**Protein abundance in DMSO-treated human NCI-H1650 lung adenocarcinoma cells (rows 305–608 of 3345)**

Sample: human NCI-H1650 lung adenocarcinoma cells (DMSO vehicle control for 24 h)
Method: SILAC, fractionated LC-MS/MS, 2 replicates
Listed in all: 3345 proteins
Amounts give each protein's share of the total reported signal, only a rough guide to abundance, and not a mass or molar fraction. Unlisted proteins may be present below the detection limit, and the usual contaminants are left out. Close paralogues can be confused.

Elongation factor 1-beta (EEF1B2): 650 ppm; Small ribosomal subunit protein eS25 (RPS25): 650 ppm; RNA-splicing ligase RtcB homolog (RTCB): 650 ppm; Leucine-rich repeat-containing protein 59 (LRRC59): 640 ppm; DnaJ homolog subfamily A member 1 (DNAJA1): 640 ppm; Large ribosomal subunit protein eL24 (RPL24): 640 ppm; SERPINE1 mRNA-binding protein 1 (SERBP1): 640 ppm; RNA-binding protein FUS (FUS): 640 ppm; Transferrin receptor protein 1 (TFRC): 630 ppm; rRNA 2'-O-methyltransferase fibrillarin (FBL): 630 ppm; Catenin alpha-1 (CTNNA1): 630 ppm; Glucosidase 2 subunit beta (PRKCSH): 630 ppm; Fibronectin (FN1): 630 ppm; Enhancer of rudimentary homolog (ERH): 620 ppm; Leucine-rich PPR motif-containing protein, mitochondrial (LRPPRC): 620 ppm; Large ribosomal subunit protein eL20 (RPL18A): 620 ppm; Chromobox protein homolog 3 (CBX3): 620 ppm.
Peptidyl-prolyl cis-trans isomerase FKBP1A (FKBP1A): 620 ppm; Caprin-1 (CAPRIN1): 620 ppm; Myotrophin (MTPN): 600 ppm; Keratin, type I cytoskeletal 19 (KRT19): 600 ppm; Catenin delta-1 (CTNND1): 600 ppm; Coatomer subunit beta (COPB1): 600 ppm; Probable ATP-dependent RNA helicase DDX17 (DDX17): 600 ppm; Eukaryotic translation initiation factor 3 subunit D (EIF3D): 600 ppm; Integrin beta-1 (ITGB1): 590 ppm; Protein RCC2 (RCC2): 590 ppm; Actin-related protein 2/3 complex subunit 1B (ARPC1B): 590 ppm; 26S proteasome regulatory subunit 10B (PSMC6): 590 ppm; Zyxin (ZYX): 590 ppm; Transgelin (TAGLN): 590 ppm; Splicing factor 3B subunit 2 (SF3B2): 580 ppm; Aconitate hydratase, mitochondrial (ACO2): 580 ppm; Chloride intracellular channel protein 4 (CLIC4): 580 ppm.
Pre-mRNA-processing-splicing factor 8 (PRPF8): 580 ppm; ATP-dependent RNA helicase DHX15 (DHX15): 580 ppm; Heat shock 70 kDa protein 6 (HSPA6): 580 ppm; CD44 antigen (CD44): 580 ppm; Heterogeneous nuclear ribonucleoprotein A/B (HNRNPAB): 580 ppm; Solute carrier family 25 member 3 (SLC25A3): 580 ppm; Chloride intracellular channel protein 1 (CLIC1): 580 ppm; Coatomer subunit beta' (COPB2): 570 ppm; Serine--tRNA ligase, cytoplasmic (SARS1): 570 ppm; Glycogen phosphorylase, brain form (PYGB): 570 ppm; Proteasome subunit alpha type-7 (PSMA7): 560 ppm; Hypoxia up-regulated protein 1 (HYOU1): 560 ppm; Eukaryotic translation initiation factor 4H (EIF4H): 560 ppm; Large ribosomal subunit protein P1 (RPLP1): 560 ppm; Elongation factor 1-alpha 2 (EEF1A2): 550 ppm; Small ribosomal subunit protein uS19 (RPS15): 550 ppm; Tubulin beta-3 chain (TUBB3): 550 ppm.
Elongation factor Tu, mitochondrial (TUFM): 540 ppm; Ras-related C3 botulinum toxin substrate 1 (RAC1/RAC3): 540 ppm; Calcyclin-binding protein (CACYBP): 540 ppm; CCN family member 1 (CCN1): 540 ppm; Aldo-keto reductase family 1 member B1 (AKR1B1): 540 ppm; Histone H2A.Z (H2AZ1/H2AZ2): 530 ppm; Reticulocalbin-1 (RCN1): 520 ppm; Splicing factor 3B subunit 1 (SF3B1): 520 ppm; Histone-binding protein RBBP7 (RBBP7): 520 ppm; Heterogeneous nuclear ribonucleoprotein F (HNRNPF): 520 ppm; 116 kDa U5 small nuclear ribonucleoprotein component (EFTUD2): 520 ppm; Lysine--tRNA ligase (KARS1): 520 ppm; Proteasome subunit alpha type-4 (PSMA4): 520 ppm; Cysteine and glycine-rich protein 1 (CSRP1): 520 ppm; Coronin-1C (CORO1C): 510 ppm; Lamin-B1 (LMNB1): 510 ppm; AP-2 complex subunit beta (AP2B1): 510 ppm.
C-1-tetrahydrofolate synthase, cytoplasmic (MTHFD1): 510 ppm; EH domain-containing protein 2 (EHD2): 510 ppm; Lamina-associated polypeptide 2, isoform alpha (TMPO): 510 ppm; Proteasome subunit alpha type-5 (PSMA5): 510 ppm; Ras-related protein Rab-1A (RAB1A): 510 ppm; Eukaryotic translation initiation factor 3 subunit C-like protein (EIF3CL/EIF3C): 510 ppm; Peroxiredoxin-4 (PRDX4): 510 ppm; 26S proteasome regulatory subunit 7 (PSMC2): 500 ppm; Ras-related protein Rab-7a (RAB7A): 500 ppm; Aminopeptidase N (ANPEP): 500 ppm; 26S proteasome regulatory subunit 4 (PSMC1): 500 ppm; GMP synthase [glutamine-hydrolyzing] (GMPS): 500 ppm; Large ribosomal subunit protein eL36 (RPL36): 500 ppm; 26S proteasome regulatory subunit 6A (PSMC3): 490 ppm; 26S proteasome regulatory subunit 8 (PSMC5): 490 ppm; Serine/arginine-rich splicing factor 1 (SRSF1): 490 ppm; Dolichyl-diphosphooligosaccharide--protein glycosyltransferase subunit 2 (RPN2): 490 ppm.
Large ribosomal subunit protein eL38 (RPL38): 480 ppm; Small ribosomal subunit protein uS8 (RPS15A): 480 ppm; EH domain-containing protein 1 (EHD1): 480 ppm; Serine/arginine-rich splicing factor 10 (SRSF10): 480 ppm; Aspartate aminotransferase, mitochondrial (GOT2): 480 ppm; Serine/arginine-rich splicing factor 7 (SRSF7): 480 ppm; Histone-binding protein RBBP4 (RBBP4): 480 ppm; Proteasome activator complex subunit 3 (PSME3): 480 ppm; Delta-1-pyrroline-5-carboxylate synthase (ALDH18A1): 470 ppm; Serine/threonine-protein phosphatase 2A catalytic subunit alpha isoform (PPP2CA): 470 ppm; Aspartate--tRNA ligase, cytoplasmic (DARS1): 470 ppm; 26S proteasome non-ATPase regulatory subunit 11 (PSMD11): 470 ppm; Microtubule-associated protein 1B (MAP1B): 470 ppm; Transforming protein RhoA (RHOA): 470 ppm; Trifunctional purine biosynthetic protein adenosine-3 (GART): 470 ppm; Isocitrate dehydrogenase [NADP], mitochondrial (IDH2): 470 ppm; Transforming growth factor-beta-induced protein ig-h3 (TGFBI): 470 ppm.
Small ribosomal subunit protein eS21 (RPS21): 460 ppm; Gelsolin (GSN): 460 ppm; Nuclear migration protein nudC (NUDC): 460 ppm; Transcription factor BTF3 (BTF3): 460 ppm; Coatomer subunit gamma-1 (COPG1): 450 ppm; F-actin-capping protein subunit alpha-1 (CAPZA1): 450 ppm; Large ribosomal subunit protein eL15 (RPL15): 450 ppm; 26S proteasome regulatory subunit 6B (PSMC4): 450 ppm; LIM domain and actin-binding protein 1 (LIMA1): 450 ppm; NHP2-like protein 1 (SNU13): 450 ppm; Small COPII coat GTPase SAR1A (SAR1A): 450 ppm; Isoleucine--tRNA ligase, cytoplasmic (IARS1): 440 ppm; Proteasome subunit alpha type-6 (PSMA6): 440 ppm; Collagen alpha-1(I) chain (COL1A1): 440 ppm; Caveolin-1 (CAV1): 440 ppm; Sodium/potassium-transporting ATPase subunit alpha-1 (ATP1A1): 440 ppm; Small ribosomal subunit protein eS24 (RPS24): 440 ppm.
Citrate synthase, mitochondrial (CS): 430 ppm; 26S proteasome non-ATPase regulatory subunit 1 (PSMD1): 430 ppm; Large ribosomal subunit protein eL19 (RPL19): 430 ppm; Tubulin alpha-1A chain (TUBA1A/TUBA3D/TUBA3C/…): 430 ppm; Interleukin enhancer-binding factor 2 (ILF2): 430 ppm; Heterogeneous nuclear ribonucleoprotein R (HNRNPR): 430 ppm; Poly [ADP-ribose] polymerase 1 (PARP1): 420 ppm; Heterogeneous nuclear ribonucleoprotein D-like (HNRNPDL): 420 ppm; Small ribosomal subunit protein eS26 (RPS26): 420 ppm; Importin subunit alpha-1 (KPNA2): 420 ppm; Programmed cell death 6-interacting protein (PDCD6IP): 420 ppm; Exportin-1 (XPO1): 420 ppm; Eukaryotic translation initiation factor 3 subunit I (EIF3I): 410 ppm; Asparagine synthetase [glutamine-hydrolyzing] (ASNS): 410 ppm; Leucine--tRNA ligase, cytoplasmic (LARS1): 410 ppm; Histone H2A type 1-C (H2AC6/H2AC4/H2AC25): 410 ppm; S-adenosylmethionine synthase isoform type-2 (MAT2A): 400 ppm.
DNA replication licensing factor MCM4 (MCM4): 400 ppm; ELAV-like protein 1 (ELAVL1): 400 ppm; F-actin-capping protein subunit alpha-2 (CAPZA2): 400 ppm; Glutamate dehydrogenase 1, mitochondrial (GLUD1/GLUD2): 400 ppm; N-alpha-acetyltransferase 15, NatA auxiliary subunit (NAA15): 400 ppm; Activated RNA polymerase II transcriptional coactivator p15 (SUB1): 400 ppm; Eukaryotic initiation factor 4A-III (EIF4A3): 400 ppm; Platelet-activating factor acetylhydrolase IB subunit beta (PAFAH1B1): 400 ppm; Serine/threonine-protein kinase PAK 2 (PAK2): 400 ppm; ATP-binding cassette sub-family E member 1 (ABCE1): 400 ppm; Ubiquitin carboxyl-terminal hydrolase 5 (USP5): 400 ppm; Obg-like ATPase 1 (OLA1): 400 ppm; Eukaryotic peptide chain release factor GTP-binding subunit ERF3A (GSPT1): 400 ppm; NAD(P)H dehydrogenase [quinone] 1 (NQO1): 390 ppm; Peroxiredoxin-5, mitochondrial (PRDX5): 390 ppm; THO complex subunit 4 (ALYREF): 390 ppm; UV excision repair protein RAD23 homolog B (RAD23B): 390 ppm.
Hepatoma-derived growth factor (HDGF): 390 ppm; RNA cytosine C(5)-methyltransferase NSUN2 (NSUN2): 390 ppm; Large ribosomal subunit protein eL14 (RPL14): 390 ppm; Cytochrome c (CYCS): 390 ppm; Serine/arginine-rich splicing factor 2 (SRSF2): 390 ppm; Guanine nucleotide-binding protein G(I)/G(S)/G(T) subunit beta-2 (GNB2): 380 ppm; Ornithine aminotransferase, mitochondrial (OAT): 380 ppm; Microtubule-associated protein 4 (MAP4): 380 ppm; UDP-glucose 6-dehydrogenase (UGDH): 380 ppm; 14-3-3 protein eta (YWHAH): 380 ppm; Actin-related protein 2/3 complex subunit 2 (ARPC2): 380 ppm; Cytochrome b-c1 complex subunit 1, mitochondrial (UQCRC1): 370 ppm; Dihydropyrimidinase-related protein 2 (DPYSL2): 370 ppm; Regulator of nonsense transcripts 1 (UPF1): 370 ppm; Myosin regulatory light chain 12B (MYL12B/MYL12A): 370 ppm; Glucose-6-phosphate 1-dehydrogenase (G6PD): 370 ppm; Eukaryotic translation initiation factor 3 subunit L (EIF3L): 370 ppm.
Inorganic pyrophosphatase (PPA1): 370 ppm; Eukaryotic translation initiation factor 3 subunit E (EIF3E): 370 ppm; Cell division control protein 42 homolog (CDC42): 370 ppm; ATP-dependent 6-phosphofructokinase, platelet type (PFKP): 370 ppm; Trifunctional enzyme subunit alpha, mitochondrial (HADHA): 370 ppm; Small nuclear ribonucleoprotein Sm D3 (SNRPD3): 370 ppm; Eukaryotic translation initiation factor 1 (EIF1): 370 ppm; Caldesmon (CALD1): 360 ppm; Calpain-2 catalytic subunit (CAPN2): 360 ppm; Copine-1 (CPNE1): 360 ppm; Poly(U)-binding-splicing factor PUF60 (PUF60): 360 ppm; Proteasome subunit beta type-1 (PSMB1): 360 ppm; Proteasome subunit alpha type-1 (PSMA1): 360 ppm; Histone H1.2 (H1-2): 360 ppm; Tryptophan--tRNA ligase, cytoplasmic (WARS1): 360 ppm; Thioredoxin domain-containing protein 5 (TXNDC5): 360 ppm; S-formylglutathione hydrolase (ESD): 360 ppm.
Ras-related protein Rab-6A (RAB6A): 360 ppm; DNA replication licensing factor MCM2 (MCM2): 360 ppm; Ribosome-binding protein 1 (RRBP1): 360 ppm; Casein kinase II subunit alpha (CSNK2A1): 360 ppm; Aspartate aminotransferase, cytoplasmic (GOT1): 350 ppm; Unconventional myosin-Ic (MYO1C): 350 ppm; Mesencephalic astrocyte-derived neurotrophic factor (MANF): 350 ppm; Myosin regulatory light polypeptide 9 (MYL9): 350 ppm; MICOS complex subunit MIC60 (IMMT): 350 ppm; PDZ and LIM domain protein 5 (PDLIM5): 350 ppm; Alpha-soluble NSF attachment protein (NAPA): 350 ppm; Proteasome subunit beta type-2 (PSMB2): 350 ppm; Importin-7 (IPO7): 350 ppm; Large ribosomal subunit protein uL13 (RPL13A): 350 ppm; Puromycin-sensitive aminopeptidase (NPEPPS): 340 ppm; Small nuclear ribonucleoprotein F (SNRPF): 340 ppm; Tubulin-specific chaperone A (TBCA): 340 ppm.
26S proteasome non-ATPase regulatory subunit 3 (PSMD3): 340 ppm; Guanine nucleotide-binding protein G(i) subunit alpha-2 (GNAI2): 340 ppm; SH3 domain-binding glutamic acid-rich-like protein 3 (SH3BGRL3): 340 ppm; Dolichyl-diphosphooligosaccharide--protein glycosyltransferase 48 kDa subunit (DDOST): 340 ppm; Cysteine-rich protein 1 (CRIP1): 340 ppm; Ubiquitin thioesterase OTUB1 (OTUB1): 340 ppm; Phosphatidylethanolamine-binding protein 1 (PEBP1): 340 ppm; Protein ERGIC-53 (LMAN1): 330 ppm; Ubiquitin-conjugating enzyme E2 N (UBE2N): 330 ppm; Annexin A4 (ANXA4): 330 ppm; Eukaryotic translation initiation factor 2 subunit 2 (EIF2S2): 330 ppm; ADP-ribosylation factor 4 (ARF4): 330 ppm; Far upstream element-binding protein 2 (KHSRP): 330 ppm; Multifunctional protein CAD (CAD): 330 ppm; Kinesin-1 heavy chain (KIF5B): 330 ppm; Bifunctional methylenetetrahydrofolate dehydrogenase/cyclohydrolase, mitochondrial (MTHFD2): 330 ppm; Protein transport protein Sec31A (SEC31A): 330 ppm.
Drebrin-like protein (DBNL): 330 ppm; Nuclear autoantigenic sperm protein (NASP): 330 ppm; DNA topoisomerase 2-alpha (TOP2A): 330 ppm; Hsp90 co-chaperone Cdc37 (CDC37): 330 ppm; Heterogeneous nuclear ribonucleoprotein U-like protein 1 (HNRNPUL1): 320 ppm; NSFL1 cofactor p47 (NSFL1C): 320 ppm; ATP-dependent RNA helicase DDX1 (DDX1): 320 ppm; Large ribosomal subunit protein eL18 (RPL18): 320 ppm; GDP-fucose protein O-fucosyltransferase 1 (POFUT1): 320 ppm; Large ribosomal subunit protein eL28 (RPL28): 320 ppm; Radixin (RDX): 320 ppm; Coactosin-like protein (COTL1): 320 ppm; 26S proteasome non-ATPase regulatory subunit 6 (PSMD6): 320 ppm; Probable ATP-dependent RNA helicase DDX6 (DDX6): 320 ppm; SAP domain-containing ribonucleoprotein (SARNP): 320 ppm; Putative RNA-binding protein Luc7-like 2 (LUC7L2): 320 ppm; Cytochrome b-c1 complex subunit 2, mitochondrial (UQCRC2): 320 ppm.
Thioredoxin-like protein 1 (TXNL1): 320 ppm; Annexin A3 (ANXA3): 320 ppm; Septin-9 (SEPTIN9): 320 ppm; Transportin-1 (TNPO1): 310 ppm; Alcohol dehydrogenase class-3 (ADH5): 310 ppm; Eukaryotic translation initiation factor 3 subunit F (EIF3F): 310 ppm; Thioredoxin-dependent peroxide reductase, mitochondrial (PRDX3): 310 ppm; Small nuclear ribonucleoprotein Sm D1 (SNRPD1): 310 ppm; Nucleolar protein 58 (NOP58): 310 ppm; Asparagine--tRNA ligase, cytoplasmic (NARS1): 310 ppm; Histone H3.3 (H3-3A): 310 ppm; Creatine kinase B-type (CKB): 310 ppm; Protein Niban 2 (NIBAN2): 310 ppm; Proteasome subunit alpha type-3 (PSMA3): 310 ppm; SUMO-activating enzyme subunit 2 (UBA2): 300 ppm; S-methyl-5'-thioadenosine phosphorylase (MTAP): 300 ppm; Histone H2AX (H2AX): 300 ppm.
3-hydroxyacyl-CoA dehydrogenase type-2 (HSD17B10): 300 ppm; Ubiquitin-like FUBI-ribosomal protein eS30 fusion protein (FAU): 300 ppm; DNA topoisomerase 1 (TOP1): 300 ppm; Calpain small subunit 1 (CAPNS1): 300 ppm; Procollagen-lysine,2-oxoglutarate 5-dioxygenase 2 (PLOD2): 300 ppm; protein ALEX XLas (NP_536350.2): 300 ppm; Transmembrane emp24 domain-containing protein 9 (TMED9): 300 ppm; 6-phosphogluconate dehydrogenase, decarboxylating (PGD): 300 ppm; FACT complex subunit SPT16 (SUPT16H): 300 ppm; Nuclear transport factor 2 (NUTF2): 300 ppm; Ubiquitin-conjugating enzyme E2 L3 (UBE2L3): 300 ppm; Barrier-to-autointegration factor (BANF1): 300 ppm; Ras-related protein Rab-11B (RAB11B/RAB11A): 290 ppm; TAR DNA-binding protein 43 (TARDBP): 290 ppm; Stomatin (STOM): 290 ppm; Cold shock domain-containing protein E1 (CSDE1): 290 ppm; RNA-binding protein FXR1 (FXR1): 290 ppm.
Tubulin beta-4A chain (TUBB4A): 290 ppm; COP9 signalosome complex subunit 4 (COPS4): 290 ppm; Insulin-like growth factor 2 mRNA-binding protein 3 (IGF2BP3): 280 ppm; Programmed cell death protein 5 (PDCD5): 280 ppm; Dynein light chain 1, cytoplasmic (DYNLL1): 280 ppm; Cytosol aminopeptidase (LAP3): 280 ppm; Stathmin (STMN1): 280 ppm; Macrophage-capping protein (CAPG): 280 ppm; RNA-binding protein 14 (RBM14): 280 ppm; Histone H2B type 1-B (H2BC3/H2BC17/H2BC11/…): 280 ppm; Tumor protein D54 (TPD52L2/CCNH): 280 ppm; Fatty acid-binding protein 5 (FABP5): 280 ppm; UTP--glucose-1-phosphate uridylyltransferase (UGP2): 280 ppm; Splicing factor U2AF 65 kDa subunit (U2AF2): 280 ppm; 26S proteasome non-ATPase regulatory subunit 14 (PSMD14): 280 ppm; cAMP-dependent protein kinase type I-alpha regulatory subunit (PRKAR1A): 280 ppm; Vesicle-fusing ATPase (NSF): 280 ppm.
High mobility group protein B2 (HMGB2): 270 ppm; Eukaryotic translation initiation factor 5 (EIF5): 270 ppm; Vacuolar protein sorting-associated protein 35 (VPS35): 270 ppm; Cyclin-dependent kinase 1 (CDK1): 270 ppm; Fermitin family homolog 2 (FERMT2): 270 ppm; Eukaryotic translation initiation factor 3 subunit M (EIF3M): 270 ppm; 26S proteasome non-ATPase regulatory subunit 4 (PSMD4): 270 ppm; Stalled ribosome sensor GCN1 (GCN1): 270 ppm; Ras-related protein Rap-1b (RAP1B): 270 ppm; 14-3-3 protein sigma (SFN): 270 ppm; Ran GTPase-activating protein 1 (RANGAP1): 270 ppm; Aminoacyl tRNA synthase complex-interacting multifunctional protein 1 (AIMP1): 270 ppm; Structural maintenance of chromosomes protein 2 (SMC2): 270 ppm; Kinectin (KTN1): 260 ppm; Splicing factor 3A subunit 3 (SF3A3): 260 ppm.